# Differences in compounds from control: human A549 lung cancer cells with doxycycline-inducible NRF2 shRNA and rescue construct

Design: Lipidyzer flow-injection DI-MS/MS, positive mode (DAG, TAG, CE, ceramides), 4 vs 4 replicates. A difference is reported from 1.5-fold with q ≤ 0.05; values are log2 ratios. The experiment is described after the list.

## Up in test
compound	log2_fold_change	replicates_agreeing
DG 16:1_18:2	+1.1	4/4
DG 16:1_20:4	+1.1	4/4
DG 18:1_20:3	+1.0	4/4
TG 22:4_36:3	+1.0	4/4
DG 16:1_20:2	+1.0	4/4
TG 22:4_34:2	+0.9	4/4
TG 20:3_34:3	+0.9	4/4
Cer 18:1;O2/26:1	+0.9	4/4
TG 20:4_36:3	+0.9	4/4
TG 20:3_34:2	+0.9	4/4
TG 20:3_32:2	+0.9	4/4
DG 18:1_20:4	+0.8	4/4
DG 18:1_18:2	+0.8	4/4
TG 22:5_38:6	+0.8	4/4
TG 22:6_34:3	+0.8	4/4
TG 18:2_40:5	+0.8	4/4
TG 20:4_38:4	+0.8	4/4
TG 20:3_36:3	+0.8	4/4
TG 22:6_38:6	+0.8	4/4
DG 16:0_20:4	+0.8	4/4
TG 22:4_36:2	+0.8	4/4
DG 16:0_18:2	+0.8	4/4
TG 22:5_34:2	+0.7	4/4
TG 20:2_34:3	+0.7	4/4
DG 18:2_20:4	+0.7	3/3
TG 22:6_36:3	+0.7	4/4
TG 20:3_30:1	+0.7	4/4
TG 22:5_36:3	+0.7	4/4
TG 18:1_40:4	+0.7	4/4
DG 18:1_22:6	+0.7	4/4
DG 16:1_22:6	+0.7	4/4
TG 22:6_38:4	+0.7	4/4
TG 20:3_36:2	+0.7	4/4
TG 18:2_36:3	+0.7	4/4
TG 18:3_34:2	+0.7	4/4
TG 18:2_34:3	+0.7	4/4
TG 16:1_30:2	+0.6	4/4
Cer 18:1;O2/24:1	+0.6	4/4
TG 22:6_34:2	+0.6	4/4
TG 22:6_38:5	+0.6	4/4
TG 20:2_36:3	+0.6	4/4
DG 18:1_20:2	+0.6	4/4
TG 16:1_34:3	+0.6	4/4
TG 16:1_38:4	+0.6	4/4

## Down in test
molecule	log2_fold_change	replicates_agreeing
TG 18:0_33:0	-1.2	4/4
CE 24:0	-1.2	4/4
TG 16:0_35:0	-1.1	4/4
TG 18:0_32:0	-1.1	4/4
TG 18:0_31:0	-1.1	4/4
TG 18:0_36:1	-1.1	4/4
TG 16:0_31:0	-1.1	4/4
TG 16:0_33:0	-1.0	4/4
TG 16:0_36:7	-1.0	4/4
TG 18:0_28:1	-1.0	4/4
TG 16:0_34:0	-1.0	4/4
TG 18:0_30:0	-1.0	4/4
TG 18:0_34:1	-0.9	4/4
CE 22:0	-0.9	3/3
TG 17:0_34:0	-0.9	4/4
TG 14:0_36:0	-0.9	4/4
CE 18:0	-0.9	4/4
TG 18:0_34:0	-0.9	4/4
TG 16:0_32:0	-0.8	4/4
TG 18:0_35:1	-0.8	4/4
TG 16:1_36:0	-0.8	4/4
TG 18:0_32:1	-0.8	4/4
TG 16:0_36:0	-0.8	4/4
TG 14:0_31:0	-0.8	4/4
TG 14:0_34:0	-0.8	4/4
TG 16:0_36:1	-0.8	4/4
TG 17:0_36:1	-0.8	4/4
CE 24:1	-0.7	4/4
TG 18:0_33:1	-0.7	4/4
TG 16:0_38:0	-0.7	4/4
TG 15:0_34:0	-0.7	4/4
TG 18:1_36:0	-0.7	4/4
TG 18:1_34:0	-0.7	4/4
TG 14:0_33:0	-0.7	4/4
CE 16:0	-0.7	4/4
TG 16:0_40:1	-0.7	4/4
TG 16:0_35:1	-0.7	4/4
CE 20:1	-0.7	4/4
TG 17:0_32:0	-0.7	4/4
TG 18:0_36:2	-0.7	4/4
TG 18:1_35:0	-0.7	4/4
TG 16:0_33:1	-0.7	4/4
TG 16:0_38:1	-0.7	4/4
TG 16:1_34:0	-0.6	4/4
TG 20:1_34:0	-0.6	4/4
CE 14:1	-0.6	4/4
CE 14:0	-0.6	4/4
TG 18:1_31:0	-0.6	4/4
TG 18:0_38:2	-0.6	4/4
TG 16:0_34:1	-0.6	4/4
TG 20:0_34:1	-0.6	4/4

The comparison: doxycycline vs no doxycycline, luciferase construct. A549 lung adenocarcinoma cells have a KEAP1 mutation that keeps NRF2 constantly active, and their growth depends on it. In this line, doxycycline (2.5 ng/ml for 48 h) induces an shRNA that depletes NRF2. The line carries only a luciferase control construct, so nothing replaces the lost NRF2, and untreated cells of the same line serve as the comparison.

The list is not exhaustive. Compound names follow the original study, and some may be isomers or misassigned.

When NRF2 is depleted, diacylglycerols and triacylglycerols that carry polyunsaturated chains (18:2, 20:3, 20:4, 22:4 to 22:6) rise. Triacylglycerols built mostly from saturated or odd-chain fatty acids fall, and so do saturated cholesteryl esters such as CE 16:0, 18:0 and 24:0.